## Pyrroline-5-carboxylate reductase 2 (proI) in Bacillus subtilis [P54552]

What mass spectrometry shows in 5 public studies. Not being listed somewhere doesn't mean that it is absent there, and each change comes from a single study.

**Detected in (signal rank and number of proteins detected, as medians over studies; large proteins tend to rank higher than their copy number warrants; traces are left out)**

pellicle biofilm — rank 1000 of 2500 (1 study)
cultured cells — rank 990 of 1700 (4 studies, 890 to 1000)

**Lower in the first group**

3% ethanol (60 min) vs untreated [Bacillus subtilis PY79 wild-type cells]: 2.7-fold (n=3)
3% ethanol (60 min) vs untreated, in stressosome deletion strain [Bacillus subtilis PY79 cells with clean deletion of rsbRA-rsbS and all other stressosome components]: 2.2-fold (n=3)
3% ethanol (60 min) vs untreated, in rsbRA/rsbS stop-codon strain [Bacillus subtilis PY79 cells with stop codons in rsbRA and rsbS and deletion of other stressosome components]: 2.2-fold (n=3)
20 h vs 8 h of biofilm growth [pellicle biofilm of Bacillus subtilis NCIB 3610]: 2-fold (n=3)
32 h vs 8 h of biofilm growth [pellicle biofilm of Bacillus subtilis NCIB 3610]: 2.7-fold (n=3)